== Polar metabolites in the liver of adult female zebrafish (Danio rerio) held under vehicle-only conditions ==

Ten-month-old female zebrafish of the SjA strain were kept for seven weeks in water containing only the solvent DMSO (0.01%). They served as controls in a study of chronic exposure to bisphenol F, an estrogen-like substitute for bisphenol A. Livers were snap-frozen, extracted with cold acetonitrile, methanol and water, and polar metabolites were measured by hydrophilic-interaction chromatography with negative-mode mass spectrometry.

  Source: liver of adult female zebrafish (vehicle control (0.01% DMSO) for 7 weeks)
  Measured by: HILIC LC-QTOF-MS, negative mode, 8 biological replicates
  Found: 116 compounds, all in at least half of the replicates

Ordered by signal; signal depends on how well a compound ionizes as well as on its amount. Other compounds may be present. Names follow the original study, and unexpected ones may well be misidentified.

Alanine; Creatine; Isoleucine; ATP; ADP; Glucose 6-phosphate; Leucine; Pyridoxal; S-Adenosylhomocysteine; Glutamine; Proline; Ribose; Inosine; Citrulline; Malic acid; Sedoheptulose 7-phosphate; Glycerol 3-phosphate; Tryptophan; Serine; Cysteinylglycine; Guanosine; Acetyl-CoA; Uracil; Phosphocreatine; 2/3-Phosphoglyceric acid; Glutamic acid; Fumaric acid; UTP; UDP.
Fructose; GTP; Citric acid or Isocitric acid; 2-Aminoadipic acid; Succinic acid; Guanine; GDP; NADP+; ITP; Nicotinamide; Propionic acid; Adenine; CTP; Phosphoenolpyruvic acid; CMP; 3-Hydroxybutyric acid; Cytidine; Histidine; Lactic acid; 2-Oxoglutaric acid; Cystathionine; 2-Oxoadipic acid; Glutathione; CDP; Glycerol; Aspartic acid; Isopentenyl pyrophosphate; Asparagine; Pyruvic acid.
Glycine; IMP; Valeric acid; cis-Aconitic acid; Acetoacetic acid; Pyridoxine; Tetrahydrofolic acid; Hypoxanthine; Tyrosine; 6-Phosphogluconic acid; Mevalonic acid; Creatinine; Fructose 6-phosphate; AMP; AICAR; UMP; Adenosine; UDP-glucose; IDP; Threonine; Uridine; Kynurenic acid; Biotin; Kynurenine; Phenylalanine; Valine; Dihydrouracil; Orotic acid; S-Adenosylmethionine.
Glutathione disulfide; cAMP; Cysteinesulfinic acid; Phosphoserine; Dihydroorotic acid; Nicotinic acid adenine dinucleotide phosphate; Homocystine; Nicotinic acid; Methionine; NADPH; Ribose 5-phosphate; GMP; Fructose 1,6-bisphosphate; Dihydroxyacetone phosphate; UDP-N-acetylgalactosamine; Pipecolic acid; Ornithine; Cysteine; Arginine; PRPP; NAD+; FAD; Dihydrofolic acid; Lysine; Folic acid; NADH; Xanthine; 3-Methylcrotonyl-CoA; 5-Hydroxylysine.

Alanine, the branched-chain amino acids isoleucine and leucine, and the adenine nucleotides ATP and ADP lead the list, with glucose 6-phosphate and sedoheptulose 7-phosphate reflecting glycolysis and the pentose phosphate pathway. Creatine ranks second and phosphocreatine is also detected; both are best known from muscle, although the liver contributes to creatine synthesis. Signal strength in negative-mode electrospray depends on how readily each compound ionizes, so ranks across different compounds are only a rough guide to their relative amounts.